== rbx1 – E3 ubiquitin-protein ligase RBX1 in Danio rerio ==

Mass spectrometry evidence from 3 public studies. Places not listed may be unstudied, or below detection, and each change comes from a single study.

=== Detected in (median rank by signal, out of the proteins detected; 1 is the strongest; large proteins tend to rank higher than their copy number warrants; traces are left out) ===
- PAC2 cells [#2700 of 6400 (1 study)]
- embryo [#2500 of 3800 (1 study)]
- atrium [#3200 of 5300 (1 study)]
- ventricle [#3300 of 5000 (1 study)]